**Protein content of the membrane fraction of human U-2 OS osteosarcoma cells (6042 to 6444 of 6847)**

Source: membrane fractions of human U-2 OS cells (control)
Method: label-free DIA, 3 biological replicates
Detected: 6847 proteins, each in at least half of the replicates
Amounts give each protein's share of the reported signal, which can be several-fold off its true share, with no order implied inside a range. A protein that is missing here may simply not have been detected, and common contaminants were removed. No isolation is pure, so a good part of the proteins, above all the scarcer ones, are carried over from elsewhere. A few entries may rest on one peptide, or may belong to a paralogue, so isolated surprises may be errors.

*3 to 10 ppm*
gene,usual_location
ACSM2B,mitochondrion
AIF1L,cytoplasm and cytoskeleton
BCL9L,nucleus
BLZF1,Golgi and nucleus
CCDC43,
CCDC80,secreted and extracellular space
CCDC9B,
CD300LD-AS1,secreted
CDKN1A,cytoplasm and nucleus
CFAP70,cell projection and cilium
CGB1,secreted
COL8A1,secreted and extracellular space
COQ10B,mitochondrion
CSDC2,nucleus and cytoplasm
CSNK1A1L,cytoplasm
CST7,secreted and cytoplasm
DDB2,nucleus and chromosome
ETS2,nucleus
FAAP100,nucleus
GABRA5,postsynaptic cell membrane and cell membrane
GAS2L3,cytoplasm and cytoskeleton
GCLC,
GPD1L,cytoplasm
HSPA14,cytoplasm and cytosol
INKA2,nucleus
KCTD15,nucleus
KDF1,cytoplasm and cell junction
KEAP1,cytoplasm and nucleus
MAGI1,cell junction and tight junction
MENT,secreted
NCOA4,cytoplasmic vesicle and autophagosome
OCEL1,
PLPP1,cell membrane and apical cell membrane
PLXDC2,membrane
PMS1,nucleus
POLR3F,nucleus
PRKRIP1,nucleus and nucleolus
RNF150,membrane
SOX15,nucleus
TCAF2,cell membrane
TDRD10,
THAP11,nucleus and cytoplasm
TLK2,nucleus and nucleoplasm
TRIM23,cytoplasm and endomembrane system
TRIM24,nucleus and cytoplasm
TSSK2,cytoplasm and cytoskeleton
TTC4,nucleus and nucleoplasm
ZC3HAV1L,
ZNF516,nucleus
ZNF609,nucleus

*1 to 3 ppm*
symbol,usual_location
ABCA2,endosome membrane and lysosome
ABCG2,cell membrane and apical cell membrane
ADCY7,membrane
ADI1,cytoplasm and nucleus
ADISSP,secreted
ADM2,secreted
AEBP1,secreted and cytoplasm
ALAS1,mitochondrion
ALG10B,endoplasmic reticulum
ALPI,cell membrane
ALX3,nucleus
ANKRD20A8P,
AP4B1,Golgi
ARAP3,cytoplasm and cytoskeleton
ARHGEF18,cytoplasm and cytoskeleton
ARL17A,Golgi
ARL6IP4,nucleus and nucleolus
ARL6IP6,nucleus
ASF1A,nucleus and chromosome
ASF1B,nucleus and cytoplasm
ATG101,cytoplasm and preautophagosomal structure
ATP13A4,early endosome membrane and late endosome membrane
AURKC,nucleus and chromosome
AVEN,endomembrane system
B4GALNT1,Golgi
BAHD1,nucleus and chromosome
BANF2,nucleus and cytoplasm
BCL2L2,mitochondrion
BEND7,
BID,cytoplasm and mitochondrion
BLTP1,cell membrane and endoplasmic reticulum
BTBD9,
BUB1B,cytoplasm and nucleus
C18orf21,
C1orf141,
C2CD2L,endoplasmic reticulum and cell membrane
C4B,secreted and synapse
C8orf34,
C8orf44,
CABIN1,nucleus
CAMSAP2,cytoplasm and cytoskeleton
CASP7,cytoplasm and cytosol
CBL,cytoplasm and cell membrane
CCDC186,
CCDC197,
CCDC88A,cell membrane and cytoplasm
CCT8L1P,cytoplasm
CD200,cell membrane
CD3G,cell membrane
CDCA7L,cytoplasm and nucleus
CDK17,
CDK8,nucleus
CDNF,secreted
CDO1,
CDR2L,
CELF6,nucleus and cytoplasm
CENATAC,cytoplasm and cytoskeleton
CGREF1,secreted
CIP2A,cytoplasm and chromosome
CLEC2B,cell membrane and Golgi
CLECL1P,cell membrane
CMC1,mitochondrion
COL4A1,secreted and extracellular space
COPS7B,cytoplasm and nucleus
CRB1,apical cell membrane and secreted
CSKMT,mitochondrion
CSN3,secreted
DDX60,cytoplasm
DENND10P1,late endosome
DEPDC1,nucleus
DGKZ,nucleus and cytoplasm
DIP2B,cell projection and dendrite
DNAJC21,cytoplasm and nucleus
DOK1,cytoplasm and nucleus
DPH5,
DRD1,cell membrane and endoplasmic reticulum
DRD5,cell membrane
DSCC1,nucleus
DUSP9,cytoplasm
DYNLT3,nucleus and cytoplasm
ECM1,secreted and extracellular space
EFNA5,cell membrane and membrane
EIF4G3,
ELP2,cytoplasm and nucleus
EMILIN1,secreted and extracellular space
EPC1,nucleus and cytoplasm
ESM1,secreted
FAM171A2,membrane
FAM217B,
FAM32A,nucleus
FAM89B,cytoplasm and cell projection
FAM90A20,
FAT4,membrane
FBXW11,cytoplasm and nucleus
FEM1B,cytoplasm and nucleus
FGF16,secreted
FGF2,secreted and nucleus
FLRT2,cell membrane and endoplasmic reticulum
FOS,nucleus and endoplasmic reticulum
FYB2,membrane raft
GABRB3,postsynaptic cell membrane and cell membrane
GALK2,
GARIN5B,
GDPD5,endomembrane system and cytoplasm
GEMIN6,nucleus and nucleoplasm
GJA1,cell membrane and cell junction
GKAP1,Golgi
GLTP,cytoplasm
GMPPB,cytoplasm
GNPTAB,Golgi
GORAB,cytoplasm and Golgi
GREM1,secreted
GSTCD,cytoplasm
GTSF1,cytoplasm
H1-4,nucleus and chromosome
HACD1,endoplasmic reticulum
HAVCR1,cell membrane
HERC4,cytoplasm and cytosol
HERPUD1,endoplasmic reticulum
HIKESHI,cytoplasm and cytosol
HJURP,nucleus and nucleolus
HMGN5,nucleus
HOMER1,cytoplasm and postsynaptic density
IDI1,peroxisome
IFT74,cell projection and cilium
IGLON5,secreted
IL13RA1,membrane
IL2RA,membrane
IL31RA,cell membrane and presynaptic cell membrane
ISX,nucleus
ITGB3,cell membrane and cell projection
JMJD1C,nucleus
JMJD7,nucleus and cytoplasm
JUND,nucleus
KAT8,nucleus and chromosome
KBTBD2,
KCMF1,cytoplasm and late endosome
KCNQ1,cell membrane and cytoplasmic vesicle membrane
KIF18B,nucleus and cytoplasm
KIFBP,cytoplasm and cytoskeleton
KLC3,cytoplasm and cytoskeleton
KRIT1,cytoplasm and cytoskeleton
LIMD2,cytoplasm and nucleus
LOC128031832,
LPP,nucleus and cytoplasm
LRFN3,cell membrane and cell projection
LRIG2,cell membrane and cytoplasm
LRP3,membrane and coated pit
LRRFIP2,
LTBP1,secreted and extracellular space
LUZP2,secreted
LY6L,cell membrane
LZTS2,cytoplasm and cytoskeleton
MACROH2A1,nucleus and chromosome
MAP3K2,cytoplasm and nucleus
MAP3K3,
MAPKAPK5,cytoplasm and nucleus
MAPRE2,cytoplasm and cytoskeleton
MATN3,secreted
MBIP,nucleus and cytoplasm
MCUB,mitochondrion
MEA1,
MED13,nucleus
MEGF8,membrane
METTL4,nucleus and cytoplasm
MIER2,nucleus
MIF4GD,cytoplasm and nucleus
MIS18BP1,nucleus and chromosome
MKLN1,cytoplasm and cytosol
MKRN3,nucleus
MLLT1,nucleus
MMD,late endosome membrane and lysosome
MON2,early endosome membrane
MORC3,nucleus and nucleoplasm
MREG,apical cell membrane and melanosome membrane
MRTFB,nucleus
MS4A14,membrane
MSANTD5,
MTARC2,mitochondrion and peroxisome
MTM1,cytoplasm and cell membrane
MUC3A,membrane and secreted
MYL1,
NAALADL1,apical cell membrane
NABP1,nucleus
NAE1,cell membrane
NCK1,cytoplasm and endoplasmic reticulum
NEU3,cell membrane and membrane
NFATC1,cytoplasm and nucleus
NGFR,cell membrane and cytoplasm
NHLRC3,secreted
NIPAL1,Golgi
NRDE2,nucleus and nucleolus
NSD2,nucleus and chromosome
NTNG1,cell membrane
NUCKS1,nucleus and chromosome
NUDCD3,
NUDT11,cytoplasm
NXPH4,secreted
OCC1,
ODAD1,cytoplasm and cytoskeleton
ONECUT1,nucleus
OR4S1,cell membrane
OTUD6B,
OXCT2,mitochondrion
PAK1,cytoplasm and cell junction
PANK3,cytoplasm
PCDHGB4,cell membrane
PDLIM1,cytoplasm and cytoskeleton
PDXP,cytoplasm and cytosol
PGAP1,endoplasmic reticulum
PHKB,cell membrane
PHYH,peroxisome
PIEZO2,cell membrane
PIP4K2B,endoplasmic reticulum and cell membrane
PIP4P2,late endosome membrane and lysosome
PITPNC1,cytoplasm
PLD5,membrane
PLK1,nucleus and chromosome
PLXNA4,cell membrane
PLXNB1,cell membrane and secreted
PMAIP1,mitochondrion
PODN,secreted and extracellular space
POLD3,cytoplasm and nucleus
POLR3G,nucleus and cytoplasm
POT1,nucleus and chromosome
PPP1R3C,
PRR12,nucleus and postsynaptic density
PRRG4,endoplasmic reticulum and cell membrane
PRSS27,secreted
PRSS46P,
PTPN12,cytoplasm and cell junction
PUS7,nucleus
RAB38,cell membrane and melanosome
RAB9B,cell membrane and cytoplasmic vesicle
RABGEF1,cytoplasm and early endosome
RAPGEF1,early endosome
RASEF,cytoplasm and perinuclear region
RBM33,nucleus and cytoplasm
RBX1,cytoplasm and nucleus
RGP1,cytoplasm and cytosol
RHOBTB1,
RNF114,cytoplasm and nucleus
RNF148,membrane
RNF169,chromosome and nucleus
RNF7,cytoplasm and nucleus
ROR1,membrane and cell projection
RPUSD1,
RREB1,nucleus
RSAD1,mitochondrion
RSRC2,
SALL3,nucleus
SANBR,
SAP30,nucleus
SBF2,cytoplasm and perinuclear region
SCML2,nucleus
SDE2,nucleus and cytoplasm
SEMA3D,secreted
SEMA3E,secreted
SEPHS2,
SHC3,
SHISA4,membrane
SLC15A3,lysosome and endosome membrane
SLC16A13,Golgi and cell membrane
SLC20A2,cell membrane and apical cell membrane
SLC22A10,membrane
SLC25A20,mitochondrion
SLC25A44,mitochondrion
SLC2A14,cell membrane
SLC39A7,endoplasmic reticulum and Golgi
SLC4A2,apical cell membrane and basolateral cell membrane
SLC8A2,cell membrane and basolateral cell membrane
SLCO3A1,basolateral cell membrane and apical cell membrane
SLFN5,
SMAP,
SMURF2,nucleus and cytoplasm
SNRNP35,nucleus
SORL1,Golgi and endosome membrane
SPDYE4,
SPG11,cytoplasm and cytosol
SREBF1,endoplasmic reticulum and Golgi
SREBF2,endoplasmic reticulum and Golgi
SRRM5,
SSUH2,cytoplasm and nucleus
STARD13,cytoplasm and membrane
STAT5A,cytoplasm and nucleus
STAT6,cytoplasm and nucleus
SUCO,rough endoplasmic reticulum membrane
SUMF1,endoplasmic reticulum
TACC3,cytoplasm and cytoskeleton
TAF11L14,
TAF4B,nucleus and cytoplasm
TAL1,nucleus
TANC2,cell projection and dendritic spine
TBL1X,nucleus
TCAF1,cell membrane
TECTB,cell membrane and secreted
TEP1,nucleus and chromosome
TEX13D,
TEX22,cytoplasm and cytoplasmic vesicle
TEX35,
TFDP1,nucleus and cytoplasm
TMA7B/TMA7,
TMEM115,Golgi
TMEM126B,mitochondrion
TMEM154,membrane
TMEM171,membrane
TMEM186,mitochondrion
TMEM209,membrane and nucleus
TMEM220,membrane
TMEM222,membrane and cell projection
TMEM242,mitochondrion
TMEM254,membrane
TMEM50B,endoplasmic reticulum and Golgi
TMEM53,nucleus
TMEM94,endoplasmic reticulum
TMSB10,cytoplasm and cytoskeleton
TNFRSF8,cell membrane and cytoplasm
TPCN2,late endosome membrane and lysosome
TROAP,cytoplasm
TSBP1,membrane
TTC14,
TTC19,mitochondrion
TTC8,cytoplasm and cytoskeleton
UBXN8,endoplasmic reticulum
UNQ6493/PRO21345,
UQCC4,mitochondrion
USP34,
VAMP4,Golgi
VPS72,nucleus
WBP1L,membrane
WRAP53,nucleus and cajal body
XPA,nucleus
XXYLT1,endoplasmic reticulum
YBEY,nucleus
YPEL5,nucleus and cytoplasm
ZACN,cell membrane
ZBED1,nucleus and pml body
ZCCHC17,nucleus and nucleolus
ZDHHC8,Golgi and mitochondrion
ZFAND6,cytoplasm
ZFYVE16,cytoplasm and early endosome membrane
ZNF114,nucleus
ZNF3,nucleus
ZNF462,nucleus
ZNF544,nucleus
ZNF593,nucleus and nucleolus
ZNF626,nucleus
ZNF644,nucleus
ZNF77,nucleus
ZNF782,nucleus
ZNF823,nucleus
ZNFX1,mitochondrion and cytoplasm
ZSWIM9,